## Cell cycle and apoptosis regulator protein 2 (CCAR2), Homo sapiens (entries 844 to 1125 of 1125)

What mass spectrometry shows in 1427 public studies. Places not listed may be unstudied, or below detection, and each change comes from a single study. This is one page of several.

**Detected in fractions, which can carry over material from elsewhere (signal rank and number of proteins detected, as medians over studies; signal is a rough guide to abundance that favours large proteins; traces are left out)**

* U2OS cells, microtubule-enriched residue; no. 320 of 2800 (1 study)
* HEK293 cells, chromatin; no. 420 of 4500 (1 study)
* HEK293 cells, cytosol; no. 380 of 3500 (1 study)
* fetal cortex cerebroids, insoluble extracellular matrix fraction; no. 320 of 2500 (1 study)
* Jurkat cells, nucleus; no. 290 of 1900 (1 study)
* NCI-H358 tumoroids, extracellular matrix extract; no. 340 of 2500 (1 study)
* kidney organoids, cellular fraction; no. 450 of 4100 (1 study)
* HCT116 cells, cytoplasm; no. 380 of 3000 (2 studies, 140 to 620)
* MDA-MB-231 cells, nucleus; no. 480 of 4600 (1 study)
* HD-MB03 cells, nucleus; no. 330 of 2200 (1 study)
* HCT116 cells, nucleus; no. 420 of 3100 (4 studies, 86 to 620)
* IMR-90 cells, insoluble fraction; no. 650 of 7300 (1 study)
* A549 cells, culture medium; no. 290 of 1400 (1 study)
* K562 cells, NP-40-soluble fraction; no. 560 of 5400 (1 study)
* HL-60 cells, nucleus; no. 290 of 1300 (1 study)
* U2OS cells, chromatin; no. 480 of 3600 (2 studies, 220 to 740)
* keratinocytes, integrin adhesion complexes; no. 310 of 1500 (1 study)
* HEK293 cells, nucleoplasm; no. 510 of 3700 (2 studies, 480 to 540)
* kidney organoids, extracellular matrix; no. 500 of 3500 (1 study)
* angular gyrus, sarkosyl-insoluble fraction; no. 740 of 7500 (1 study)
* engineered vascular tissue, ECM-enriched extract (guanidine); no. 750 of 7800 (1 study)
* MEG-01 cells, secretome; no. 420 of 2300 (1 study)
* coronary artery endothelial cells, nucleus; no. 300 of 1200 (1 study)
* HAP1 cells, nucleus; no. 440 of 2400 (1 study)
* KOPN-8 cells, cell surface; no. 420 of 2100 (1 study)
* SEM cells, cell surface; no. 450 of 2400 (1 study)
* iPSC-derived cortical neurons, insoluble fraction; no. 540 of 3200 (1 study)
* HEK293 cells, Sarkosyl-soluble fraction; no. 560 of 3300 (1 study)
* fetal cortex cerebroids, soluble ECM fraction; no. 530 of 2800 (1 study)
* PC-3 cells, membranes; no. 680 of 4600 (1 study)
* MCF-7 cells, extracellular vesicles; no. 450 of 2000 (1 study)
* BEL-1 cells, cell surface; no. 490 of 2300 (1 study)
* virions (Zaire ebolavirus with Homo sapiens); no. 590 of 3300 (1 study)
* cancer-associated fibroblasts, culture medium; no. 670 of 4100 (1 study)
* REH cells, cell surface; no. 500 of 2300 (1 study)
* HBEC34-KT cells, culture medium; no. 750 of 5000 (1 study)
* MDS-L cells, nucleus; no. 520 of 2400 (1 study)
* myoblasts, membranes; no. 580 of 3000 (1 study)
* Huh7 cells, cytoplasm; no. 820 of 5700 (1 study)
* RS4;11 cells, cell surface; no. 560 of 2600 (1 study)
* HCT116 cells, membranes; no. 540 of 2400 (1 study)
* hippocampus, lysis buffer extract; no. 740 of 4300 (1 study)
* cerebral cortex, microvessels; no. 880 of 6100 (1 study)
* pancreatic cancer cell lines, culture medium; no. 730 of 4100 (1 study)
* lung cancer cell lines, culture medium; no. 750 of 4100 (1 study)
* SH-SY5Y cells, extracellular neuromelanin-like granules; no. 510 of 1900 (1 study)
* colorectal cancer cell lines, culture medium; no. 760 of 4100 (1 study)
* TOM-1 cells, cell surface; no. 580 of 2300 (1 study)
* SH-SY5Y cells, cell surface; no. 580 of 2300 (1 study)
* HEK293T cells, extracellular vesicles; no. 560 of 2100 (2 studies)
* ARH-77 cells, cell surface; no. 620 of 2500 (1 study)
* KBM-7 cells, chromatin; no. 720 of 3200 (1 study)
* RPE1 cells, DNA-protein cross-links; no. 600 of 2200 (1 study)
* pancreatic cancer cell lines, nucleus; no. 680 of 2800 (1 study)
* HEK293T cells, FUS droplets; no. 630 of 2400 (1 study)
* fibroblasts, cytosol (Homo sapiens with Murine respirovirus); no. 1000 of 5900 (1 study)
* HEK293T cells, microsomes; no. 1000 of 6400 (1 study)
* BV-173 cells, cell surface; no. 650 of 2500 (1 study)
* fibroblasts, cytosol; no. 1000 of 6100 (1 study)
* PNT2 cells, membranes; no. 730 of 3000 (1 study)
* KG-1a cells, SMA-resistant membranes; no. 700 of 2700 (1 study)
* fetal cortex cerebroids, cellular CHAPS-soluble fraction; no. 700 of 2700 (1 study)
* AMO-1 cells, cell surface; no. 790 of 3300 (3 studies, 560 to 810)
* SUP-B15 cells, cell surface; no. 670 of 2300 (1 study)
* BxPC-3 cells, culture medium; no. 700 of 2600 (1 study)
* Jurkat cells, extracellular vesicles; no. 980 of 4600 (1 study)
* LS1034 cells, culture medium; no. 1100 of 5700 (1 study)
* Expi293F cells, extracellular vesicles; no. 790 of 2900 (1 study)
* RPMI 8226 cells, cell surface; no. 860 of 3400 (1 study)
* KM12L4a cells, culture medium; no. 780 of 2700 (1 study)
* brain microvascular endothelial cells, extracellular vesicles; no. 800 of 2900 (1 study)
* EBV B lymphoblastoid cells, cell surface; no. 780 of 2700 (1 study)
* MIA PaCa-2 cells, culture medium; no. 760 of 2600 (2 studies, 750 to 770)
* RPE1 cells, chromatin; no. 1000 of 4600 (1 study)
* 16HBE14o- cells, microvesicles; no. 960 of 3800 (1 study)
* MDA-MB-231 cells, membranes; no. 1100 of 4300 (1 study)
* hippocampus, RIPA buffer extract; no. 1100 of 4200 (1 study)
* engineered vascular tissue, soluble extract; no. 1500 of 8100 (1 study)
* NCCIT cells, membranes; no. 970 of 3400 (1 study)
* nasal epithelial cells, mucus; no. 1100 of 4000 (1 study)
* bronchial epithelial cells, mucus; no. 1100 of 4000 (1 study)
* neuroblastoma xenograft, plasma membrane; no. 1200 of 4400 (1 study)
* A549 cells, early endosomes (Homo sapiens with Influenza A virus); no. 1700 of 7400 (1 study)
* glioblastoma cells, mitochondria-associated membranes; no. 1700 of 7500 (1 study)
* iPSC-derived cardiac fibroblast matrix, decellularized extracellular matrix; no. 1600 of 5700 (1 study)
* NGP cells, plasma membrane; no. 1500 of 5500 (1 study)

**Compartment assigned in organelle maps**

* nucleus; U2OS cells, NCI-H2009 cells, NCI-H727 cells, liver, HEK293 cells, SGBS adipocytes, SGBS preadipocytes, HCT116 cells
* cytosol; Flp-In 293 cells, iPSC-CMs, A549 cells
* nucleosol; HCC827 cells, MCF7 cells, NCI-H322 cells

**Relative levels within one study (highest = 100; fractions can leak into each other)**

* BT-549 cells 100, MCF7 cells 96, HCC1187 cells 96, LCC2 cells 80, down to HCC70 cells 47
* HCC1419 cells 100, CAL-51 cells 90, MCF7 cells 77, T47D cells 76, down to MDA-MB-157 cells 40
* BT-549 cells 100, SUM185PE cells 90, MDA-MB-453 cells 70, HCC2157 cells 65, down to HCC1599 cells 50
* embryoid bodies 100, induced pluripotent stem cells 81, foreskin fibroblasts 53
* RKO cells 100, induced pluripotent stem cells 92, HT-29 cells 39
* SEM cells cell surface 100, KOPN-8 cells cell surface 99, REH cells cell surface 97, BEL-1 cells cell surface 78, down to BV-173 cells cell surface 40
* MOLM-13 cells 100, RS4;11 cells 97, MV4-11 cells 89, OCI-AML3 cells 89, down to KG-1 cells 31
* RPMI-7951 cells 100, A375 cells 62, SK-MEL-1 cells 59, SH-4 cells 37, down to G-361 cells 30
* KYSE-270 cells 100, COR-L24 cells 74, SU.86.86 cells 70, TT cells 43
* embryonic stem cells 100, 2102Ep cells 56, foreskin fibroblasts 35
* PNT2 cells membranes 100, SK-BR-3 cells membranes 24, Caco-2 cells membranes 22
* fractions of trophectoderm stem cells: whole 100, nanovesicles 8
* SK-N-AS cells 100, Jurkat cells 87, CAL-33 cells 42, HEK293T cells 37
* stromal vascular fraction 100, white adipose tissue 54, adipocytes 22
* HCT116 cells 100, RPE1 cells 71, U2OS cells 71, HEK293T cells 55
* HLE cells 100, Hep3B cells 82, Huh7 cells 79, HepG2 cells 75, down to HuH-1 cells 29
* SK-MEL-147 cells 100, Jurkat cells 96, SK-MEL-2 cells 83, K562 cells 76, down to BLM cells 49
* SW1990 cells 100, MIA PaCa-2 cells 96, AsPC-1 cells 71, HPAC cells 65, down to Panc 10.05 cells 51
* HLE cells 100, PH5CM-LTb1 cells 89, PH5CH-LTm cells 86, Hep3B cells 82, down to HuH-1 cells 29
* GIN31 cells 100, GIN8 cells 63, GIN28 cells 53, astrocytes 20
* GIN28 cells membranes 100, GIN8 cells membranes 56, astrocytes membranes 39, GIN31 cells membranes 32
* NIH:OVCAR-3 cells 100, IGROV1 cells 90, SK-OV-3 cells 80, A2780 cells 77, down to KURAMOCHI cells 29
* BT-549 cells 100, MCF10A cells 54, MDA-MB-231 cells 40
* fractions of MDA-MB-231 cells: small extracellular vesicles 100, large extracellular vesicles 42, blebbisomes 30, motile vesicles 17

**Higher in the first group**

* human 22Rv1 prostate cancer cells; PeS-9 (4 µM, 48 h) vs DMSO vehicle: 1.5× (n=3)
* human 22Rv1 prostate cancer cells vs human RWPE-1 benign prostate epithelial cells; 22Rv1 prostate cancer cells vs benign RWPE-1 cells, both in MEM: 2× (n=3)
* human A1847 ovarian cancer cells; dBET6-resistant vs parental: 1.6× (n=4)
* human A1847 ovarian cancer cells; thalidomide-degrader-resistant vs parental: 2× (n=4)
* primary human brain astrocytes cultured from healthy cortical tissue; HIV-1 and SARS-CoV-2 co-infection vs mock: 1.3× (n=3)
* human BT-549 breast cancer cells vs human MCF-10A breast epithelial cells; BT-549 triple-negative breast cancer cells vs non-tumorigenic MCF-10A cells: 1.9× (n=9)
* cultured human cells; FBL knockdown vs scrambled control, 48 h: 1.4× (n=3)
* cultured human cells; FBL knockdown vs scrambled control, 96 h: 1.4× (n=3)
* esophageal biopsies from humans; Barrett's esophagus vs normal esophagus: 2.2× (n=5)
* crude chromatin fraction of human HEK293 cells; heat shock vs control: 2.8× (n=3)
* crude chromatin fraction of human HEK293 cells; heat shock followed by recovery vs control: 2.4× (n=3)
* human Flp-In T-REx HEK293 cells inducibly expressing V5-FLAG-tagged GCase or empty vector; L444P GCase overexpression vs empty vector: 1.3× (n=2)
* human Hep3B hepatoma cells with endogenous PNPLA3 (HiBiT-tagged); PNPLA3-I148M vs wild-type PNPLA3: 1.5× (n=8)
* human Hep3B hepatoma cells with endogenous PNPLA3 (HiBiT-tagged); PNPLA3-I148M vs wild-type PNPLA3, both treated with oleic acid for 16 h: 1.5× (n=8)
* hepatic progenitor cells (day 9 of differentiation) derived from human embryonic stem cells; HNF4A DNA-binding domain deletion vs wild type, at day 9: 2.8× (n=4)
* polysomes isolated from human Huh7 cells; poliovirus (4 h) vs mock: 3.8× (n=3)
* human induced pluripotent stem cells 201B7 vs human dermal fibroblasts HDF1388 in culture; iPSC 201B7 vs parental dermal fibroblasts: 2.3× (n=3)
* infrarenal abdominal aorta tissue from human adults; aneurysm tissue without thrombus vs control aorta: 2.7× (n=5)
* small extracellular vesicles from the supernatant of human iPSC-derived astrocytes; JC polyomavirus infection (day 14) vs mock infection: 12× (n=4)
* small extracellular vesicles from the supernatant of human iPSC-derived astrocytes; JC polyomavirus infection (day 21) vs mock infection: 29× (n=4)
* small extracellular vesicles from the supernatant of human iPSC-derived astrocytes; JC polyomavirus infection (day 28) vs mock infection: 23× (n=4)
* human Ff-I01 iPSCs differentiated into hepatocyte-like cells in 2D culture; day 7 of differentiation vs day 0 iPSCs: 1.4× (n=3)
* human Jurkat T cells; activation for 6 h vs unstimulated: 1.5× (n=3)
* formalin-fixed paraffin-embedded liver tissue from patients with hepatocellular carcinoma; lymphocyte-rich hepatocellular carcinoma vs adjacent normal tissue: 1.9× (n=13)
* human LNCaP prostate cancer cells vs human RWPE-1 benign prostate epithelial cells; LNCaP prostate cancer cells vs benign RWPE-1 cells, both in MEM: 1.7× (n=3)
* early-stage non-small cell lung cancer tumours; large cell neuroendocrine carcinoma vs adenocarcinoma: 1.4× (n=10)
* formalin-fixed paraffin-embedded pancreas tissue from people; pancreatoblastoma vs normal: 2.7× (n=9)
* formalin-fixed paraffin-embedded pancreas tissue from people; pancreatoblastoma vs acinar cell carcinoma: 2× (n=10)
* human SW620 colorectal adenocarcinoma cells; Pladienolide B (1.5 nM, 48 h) vs untreated: 1.4× (n=3)
* formalin-fixed paraffin-embedded testis biopsies from men with azoospermia; Sertoli cell only syndrome vs obstructive azoospermia with normal spermatogenesis: 3.3× (n=9)
* culture supernatant of human THP-1 cells; TNF plus cycloheximide (24 h) vs before treatment: 2.3× (n=4)
* culture supernatant of human U937 cells; TNF plus Smac mimetic plus IDN-6556 (3 h) vs untreated: 2.3× (n=4)
* culture supernatant of human U937 cells; TNF plus Smac mimetic (7 h) vs untreated: 2.8× (n=4)
* culture supernatant of human U937 cells; TNF plus Smac mimetic plus IDN-6556 (7 h) vs untreated: 3.7× (n=4)
* human WaGa Merkel cell carcinoma cells; TA shRNA knockdown vs wild type (10 days): 1.5× (n=3)

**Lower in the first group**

* primary B cells isolated from human peripheral blood and cultured; EBV infection (4 days) vs uninfected: 1.5× (n=3)
* primary B cells isolated from human peripheral blood and cultured; EBV infection (7 days) vs uninfected: 1.4× (n=3)
* primary B cells isolated from human peripheral blood and cultured; EBV infection (14 days) vs uninfected: 1.4× (n=3)
* primary B cells isolated from human peripheral blood and cultured; EBV infection (28 days) vs uninfected: 1.4× (n=3)
* 10-week cortical organoids differentiated from human induced pluripotent stem cells vs human induced pluripotent stem cells (UCLiOO017-A-1 line); cortical organoids (BrainPhys medium) vs undifferentiated iPSCs: 2.2× (n=3)
* human induced pluripotent stem cells undergoing hepatogenic differentiation; day 12 of hepatogenic differentiation vs day 0 undifferentiated: 2.1× (n=4)
* human induced pluripotent stem cells undergoing hepatogenic differentiation; day 12 of HC3X differentiation vs day 0 undifferentiated: 3.1× (n=4)
* human induced pluripotent stem cells undergoing hepatogenic differentiation; day 20 of HC3X differentiation vs day 0 undifferentiated: 2.8× (n=4)
* immortalized human gingival keratinocyte HGEK-16 cells; HK83 Δtle5 Δglh vs wild-type HK83, both with A. actinomycetemcomitans JP2: 2× (n=6)
* human HT-1080 cells; PSTK knockout vs wild type, both treated with BSO: 1.5× (n=5)
* human hTERT RPE-1 retinal pigment epithelial cells; ionizing radiation-induced senescence vs proliferating cells: 2.3× (n=4)
* induced hepatocytes differentiated from human iPSCs in culture vs human induced pluripotent stem cells; induced hepatocytes vs iPSCs, both control: 1.5× (n=5)
* H9 human embryonic stem cells differentiating into induced neurons by NGN2 induction; day 1 vs day 0 of neuronal differentiation: 1.5× (n=2)
* H9 human embryonic stem cells differentiating into induced neurons by NGN2 induction; day 2 vs day 0 of neuronal differentiation: 1.6× (n=2)
* H9 human embryonic stem cells differentiating into induced neurons by NGN2 induction; day 4 vs day 0 of neuronal differentiation: 1.4× (n=2)
* human iPSC-derived NGN2-induced glial-free excitatory neurons (igNeurons) differentiated from iPSCs; 9 days of differentiation vs undifferentiated iPSCs: 1.7× (n=3)
* human iPSC-derived NGN2-induced glial-free excitatory neurons (igNeurons) differentiated from iPSCs; day 40 neurons vs undifferentiated iPSCs: 4.2× (n=3)
* human iPSC-derived cardiomyocytes; day 60 vs day 5 of maturation, wild type: 2.1× (n=3)
* human iPSC-derived cardiomyocytes; day 60 vs day 5 of maturation, cTnC D65A mutant: 1.5× (n=3)
* human iPSC-derived endothelial cells vs human induced pluripotent stem cells; iPSC-derived endothelial cells (day 21) vs undifferentiated iPSCs: 2.2× (n=3)
* human Ff-I01 iPSCs differentiated into hepatocyte-like cells in 2D culture; day 21 of differentiation vs day 0 iPSCs: 1.3× (n=3)
* NP-40-soluble proteins of human K562 cells; heat shock (0 h recovery) vs mock shock: 1.4× (n=3)
* NP-40-soluble proteins of human K562 cells; heat shock (1 h recovery) vs mock shock: 1.3× (n=3)
* lysosomes isolated by Lyso-IP from human K562 CRISPRi cells (total lysosomal extract); MYLIP knockdown vs non-targeting control: 1.5× (n=3)
* lysosomes isolated by Lyso-IP from human K562 CRISPRi cells (total lysosomal extract); ATP6V1E1 knockdown vs non-targeting control: 2.7× (n=3)
* human MDA-MB-231 breast cancer cells; palbociclib (7 days) vs DMSO, in serum-containing medium: 1.8× (n=2)
* human MDA-MB-231 breast cancer cells; palbociclib (7 days) vs DMSO, serum-free medium for the last 24 h: 1.7× (n=3)
* serum-free culture medium of human MDA-MB-231 breast cancer cells; palbociclib (7 days) vs DMSO: 1.4× (n=3)
* human MDA-MB-435 cells; CPYPP (10 µM, 24 h) vs untreated: 1.6× (n=2)
* human ReNcell neural stem cells differentiated into neurons; day 18 vs day 0 of neuronal induction, 2D culture: 1.5× (n=2)
* human ReNcell neural stem cells differentiated into neurons; day 18 vs day 0 of neuronal induction, 3D culture: 1.3× (n=2)
* human RPE1 cells arrested in G1 with palbociclib; palbociclib 6 days vs 2 days: 1.3× (n=3)
* human RPE1 cells arrested in G1 with palbociclib; palbociclib alone (enlarged) vs palbociclib plus Torin1 for 6 days: 1.4× (n=3)
* human RPE1 cells arrested in G1 with palbociclib; enlarged cells vs contact-inhibited cells, both in palbociclib for 6 days: 1.3× (n=3)
* DNA-cross-linked proteins purified (PxP) from human RPE1 cells; 6 h recovery vs no recovery after 1.75 mM formaldehyde, CSB knockout: 3.3× (n=3)
* human RPTEC/TERT1 renal proximal tubular epithelial cells; FLCN knockout vs FLCN wild-type: 1.8× (n=3)
* tissue-engineered human veins; reconditioning with whole blood vs decellularized: 1.3× (n=15)
* human WI-38 fibroblast cells; aging vs control: 2.2×

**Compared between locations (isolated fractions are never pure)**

* Homo sapiens; embryonal carcinoma cells vs foreskin fibroblasts: 1.7× higher (n=3)
* Homo sapiens A549 cells; late vs early endosomes, infected without amphotericin B: 1.8× lower (n=3)
* Homo sapiens; primary adipocytes vs stromal vascular fraction: 4.7× lower (n=7)
* Homo sapiens CD4+ T cells; nucleus vs cytosol, resting cells: 1.9× higher (n=3)
* cortical brain tissue of healthy adult humans; isolated cerebral vessels vs bulk cortical tissue: 3.7× higher (n=4)
* Homo sapiens cultured cells; nucleus vs cytoplasm in mock-infected cells: 2.2× higher (n=4)
* Homo sapiens; embryonic stem cells vs foreskin fibroblasts: 3× higher (n=3)
* laser-capture microdissected formalin-fixed lung tissue from humans; epithelium overlying fibroblastic foci vs IPF alveoli: 2.3× higher (n=11)
* laser-capture microdissected formalin-fixed lung tissue from humans; fibroblastic foci vs IPF alveoli: 2.9× lower (n=12)
* Homo sapiens; fibroblasts vs iPSCs: 1.5× lower (n=3)
* Homo sapiens; foreskin fibroblasts vs H9 embryonic stem cells: 1.3× lower (n=3)
* Homo sapiens; foreskin fibroblasts vs HS980 embryonic stem cells: 1.3× lower (n=3)
* Homo sapiens foreskin fibroblasts; nuclear vs cytoplasmic fraction, mock-infected: 20× higher (n=3)
* Homo sapiens; immortalized HCMEC/D3 cells vs primary HBMVEC: 2× lower (n=3)
* Homo sapiens HEK293F cells; nuclear fraction vs cytoplasmic fraction: 27× higher (n=4)
* Homo sapiens; HT-29 cells vs iPSCs: 2.3× lower (n=3)
* Homo sapiens; HUVECs vs iPSCs: 2.1× lower (n=3)
* Homo sapiens iPSC-derived cortical neurons; neurites vs somata, wild-type ZNF804A: 1.9× lower (n=5)
* extracellular vesicles from conditioned medium of human Jurkat cells; 30,000 g pellet vs 10,000 g pellet: 1.8× lower (n=3)
* extracellular vesicles from conditioned medium of human Jurkat cells; 100,000 g pellet vs 10,000 g pellet: 2× lower (n=3)
* Homo sapiens; KURAMOCHI vs OVSAHO cells: 2.2× lower (n=6)
* Homo sapiens; KURAMOCHI vs NIHOVCAR3 cells: 3.5× lower (n=6)
* Homo sapiens; KURAMOCHI vs CAOV3 cells: 2.3× lower (n=6)
* Homo sapiens; low-density vs normal-density neutrophils, both from G-CSF-treated donors: 1.7× higher (n=6)
* Homo sapiens; MCF-7 vs HEK293 cells: 1.6× higher (n=3)
* extracellular vesicles from human MDA-MB-231 breast cancer cells; MoVes vs small EVs: 5.6× lower (n=3)
* Homo sapiens; monocytes vs CD8+ T cells: 1.9× lower (n=4)
* Homo sapiens; stroma vs tumor epithelium: 3.8× lower (n=15)
* Homo sapiens; SCC-25 cells vs HSC-6 cells: 1.7× lower (n=3)
* Homo sapiens; tumor cell compartment vs stroma compartment, primary tumor: quantified only in Primary tumor (n=12)
* formalin-fixed paraffin-embedded mid-gestation human fetal brain tissue (14-16 gestational weeks); spinal cord vs cerebral cortex: 2.9× lower (n=6)
* human SW620 colorectal cancer cells; small membrane-bound remnants vs cell lysate: 6.1× lower (n=3)
* Homo sapiens trophectoderm stem cells; extruded nanovesicles vs whole cell lysate: 13× lower (n=5)
* Homo sapiens; whole adipose tissue vs stromal vascular fraction: 1.7× lower (n=7)

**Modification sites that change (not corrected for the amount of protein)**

* K215 acetylation (Q8N163): human HAP1 cells; MS-275 (3 µM, 6 h) vs untreated: 1.4× higher (n=3)
* K215 acetylation (Q8N163): human HAP1 cells; MS-275 (3 µM, 24 h) vs untreated: 1.9× higher (n=3)
* K287 ubiquitylation (diGly remnant) (Q8N163): human HAP1 cells; GCN2 knockout vs AAVS1 control, both treated with azacytidine (4 h): 3× higher (n=3)
* K93 ubiquitylation (diGly remnant) (Q8N163): human HAP1 cells; GCN2 knockout vs AAVS1 control, both treated with azacytidine (4 h): 3.1× higher (n=3)
* S124 phosphorylation (Q8N163): human 59M ovarian cancer cells; CT45 siRNA vs control siRNA, untreated: 2.1× lower (n=4)
* S124 phosphorylation (Q8N163): human A549-ACE2 cells; SARS-CoV-2 infection (24 h) vs mock: 1.9× higher (n=3)
* S124 phosphorylation (Q8N163): human BL-2 Burkitt lymphoma cells; 30 min anti-IgM stimulation vs unstimulated, both with DMSO solvent: 1.4× lower (n=2)
* S124 phosphorylation (Q8N163): human BT-474 cells; 10% serum (10 min) vs untreated: 1.8× higher (n=4)
* S124 phosphorylation (Q8N163): human cardiac myocytes (HCM) in culture; 10% serum (10 min) vs untreated: 4.1× higher (n=4)
* S124 phosphorylation (Q8N163): human DLD-1 cells; 10% serum (10 min) vs untreated: 2.5× higher (n=4)
* S124 phosphorylation (Q8N163): human HaCaT cells; 10% serum (10 min) vs untreated: 2.3× higher (n=4)
* S124 phosphorylation (Q8N163): human HCT116 cells; Salmonella infection for 2 h vs 30 min: 2.3× lower (n=3)
* S124 phosphorylation (Q8N163): human Jurkat T cells; activation for 6 h vs unstimulated: 2× lower (n=3)
* S124 phosphorylation (Q8N163): human MCF7 breast cancer cells; EGF 5 nM (10 min) vs unstimulated in TAMR cells: 6.9× higher (n=3)
* S124 phosphorylation (Q8N163): human MIA PaCa-2 pancreatic cancer cells; MRTX1257 (24 h) vs DMSO: 1.5× lower (n=4)
* S124 phosphorylation (Q8N163): human MIA PaCa-2 cells; 10% serum (10 min) vs untreated: 1.7× higher (n=4)
* S124 phosphorylation (Q8N163): human ML-1 cells; 10% serum (10 min) vs untreated: 3.8× higher (n=4)
* S124 phosphorylation (Q8N163): human MM.1S multiple myeloma cells; 18 nM carfilzomib (24 h) vs DMSO: 9.7× higher (n=3)
* S124 phosphorylation (Q8N163): human PANC-1 pancreatic carcinoma cells; vvDD-IL2 vaccinia virus infection vs mock: 1.4× lower (n=4)
* S124 phosphorylation (Q8N163): human skin-derived mast cells cultured from skin; SCF (8 min) vs untreated: quantified only in SCF 8 min (n=3)
* S124 phosphorylation (Q8N163): human pluripotent stem cells differentiating into cerebral organoids; 8 days vs 0 min of differentiation: 1.4× lower (n=4)
* S124 phosphorylation (Q8N163): human U251 glioblastoma cells; 10 µM ALGERNON (72 h) vs untreated: 2× higher (n=4)
* S195 phosphorylation (Q8N163): human retinal pigment epithelial cells; okadaic acid vs untreated: 1.7× higher (n=3)
* S569 phosphorylation (Q8N163): human NCI-H358 lung cancer cells; MRTX1257 (24 h) vs DMSO: 1.4× higher (n=4)
* S569 phosphorylation (Q8N163): human MIA PaCa-2 pancreatic cancer cells; MRTX1257 (24 h) vs DMSO: 1.4× higher (n=4)
* S569 phosphorylation (Q8N163): human pancreatic ductal adenocarcinoma cells; copanlisib plus subasumstat (24 h) vs vehicle control (24 h): 1.9× higher (n=3)
* S569 phosphorylation (Q8N163): human skin-derived mast cells cultured from skin; SCF (8 min) vs untreated: 2.5× lower (n=3)
* S569 phosphorylation (Q8N163): human pluripotent stem cells differentiating into cerebral organoids; 4 days vs 0 min of differentiation: 1.9× higher (n=4)
* S569 phosphorylation (Q8N163): human pluripotent stem cells differentiating into cerebral organoids; 8 days vs 0 min of differentiation: 2.4× higher (n=4)
* S569 phosphorylation (Q8N163): human SW837 colorectal cancer cells; MRTX1257 (72 h) vs DMSO: 1.3× higher (n=4)
* S626 phosphorylation (Q8N163): human cardiac myocytes (HCM) in culture; 10% serum (10 min) vs untreated: 14× lower (n=4)
* S626 phosphorylation (Q8N163): human HaCaT cells; 10% serum (10 min) vs untreated: 38× lower (n=4)
* S626 phosphorylation (Q8N163): human pluripotent stem cells differentiating into cerebral organoids; 4 days vs 0 min of differentiation: 1.7× higher (n=4)
* S626 phosphorylation (Q8N163): human pluripotent stem cells differentiating into cerebral organoids; 8 days vs 0 min of differentiation: 1.4× higher (n=4)
* S627 phosphorylation (Q8N163): human BT-474 cells; 10% serum (10 min) vs untreated: 2.7× lower (n=4)
* S627 phosphorylation (Q8N163): human DLD-1 cells; 10% serum (10 min) vs untreated: 4.6× lower (n=4)
* S627 phosphorylation (Q8N163): human ML-1 cells; 10% serum (10 min) vs untreated: 3.4× lower (n=4)
* S627 phosphorylation (Q8N163): human pluripotent stem cells differentiating into cerebral organoids; 4 days vs 0 min of differentiation: 1.5× higher (n=4)
* S671 phosphorylation (Q8N163): human RPE-1 retinal pigment epithelial cells; kinase-dead DYRK1A(K188R)-SFB vs wild-type DYRK1A-SFB overexpression: 1.6× higher (n=4)
* S671 phosphorylation (Q8N163): differentiated human SGBS adipocytes at day 12; 2 µM rosiglitazone vs solvent control: 10× lower (n=4)
* S671 phosphorylation (Q8N163): differentiated human SGBS adipocytes at day 12 vs human SGBS preadipocytes; differentiated adipocytes (solvent) vs preadipocytes: 6.2× higher (n=4)
* S671 phosphorylation (Q8N163): human SW-480 colorectal adenocarcinoma cells; LB-100 (4 µM, 12 h) vs untreated: 1.6× higher (n=4)
* S675 phosphorylation (Q8N163): human retinal pigment epithelial cells; USP7 inhibitor (4 h) vs untreated: 1.7× lower (n=2)
* S675 phosphorylation (Q8N163): human retinal pigment epithelial cells; okadaic acid vs untreated: 2.8× lower (n=3)
* S675 phosphorylation (Q8N163): human RPE1 epithelial cells; DYRK1B-SFB overexpression (doxycycline, 36 h) vs DYRK1B control line: 1.5× lower (n=2)
* S675 phosphorylation (Q8N163): differentiated human SGBS adipocytes at day 12; 2 µM rosiglitazone vs solvent control: 1.9× lower (n=4)
* S678 phosphorylation (Q8N163): human retinal pigment epithelial cells; USP7 inhibitor (2 h) vs untreated: 1.3× lower (n=3)
* S678 phosphorylation (Q8N163): human retinal pigment epithelial cells; USP7 inhibitor (4 h) vs untreated: 1.4× lower (n=2)
* S678 phosphorylation (Q8N163): human retinal pigment epithelial cells; okadaic acid vs untreated: 2.2× lower (n=3)
* S678 phosphorylation (Q8N163): differentiated human SGBS adipocytes at day 12; 2 µM rosiglitazone vs solvent control: 1.9× lower (n=4)
* S678 phosphorylation (Q8N163): human SW-480 colorectal adenocarcinoma cells; LB-100 (4 µM, 12 h) vs untreated: 2.2× lower (n=4)
* S678 and/or S681 phosphorylation (Q8N163): human foreskin fibroblast HFF-1 cells; monkeypox virus infection (12 h) vs mock: 2.2× lower (n=5)
* S681 phosphorylation (Q8N163): human PANC-1 pancreatic carcinoma cells; vvDD-IL2 vaccinia virus infection vs mock: 1.3× lower (n=4)
* S681 phosphorylation (Q8N163): human retinal pigment epithelial cells; okadaic acid vs untreated: 2.2× lower (n=3)
* S681 phosphorylation (Q8N163): differentiated human SGBS adipocytes at day 12; 2 µM rosiglitazone vs solvent control: 3.3× lower (n=4)
* S686 phosphorylation (Q8N163): human PANC-1 pancreatic carcinoma cells; vvDD-IL2 vaccinia virus infection vs mock: 1.3× lower (n=4)
* S687 phosphorylation (Q8N163): human retinal pigment epithelial cells; okadaic acid vs untreated: 1.9× lower (n=3)
* S922 phosphorylation (Q8N163): human retinal pigment epithelial cells; USP7 inhibitor (2 h) vs untreated: 1.4× higher (n=3)
* S922 phosphorylation (Q8N163): human retinal pigment epithelial cells; USP7 inhibitor (4 h) vs untreated: 1.9× higher (n=2)
* T484 phosphorylation (Q8N163): human cardiac myocytes (HCM) in culture; 10% serum (10 min) vs untreated: 21× higher (n=4)
* T484 phosphorylation (Q8N163): human NCI-H358 lung cancer cells; MRTX1257 (24 h) vs DMSO: 1.3× higher (n=4)
* T484 phosphorylation (Q8N163): human RPE1 epithelial cells; DYRK1B-SFB overexpression (doxycycline, 36 h) vs DYRK1B control line: 1.6× higher (n=2)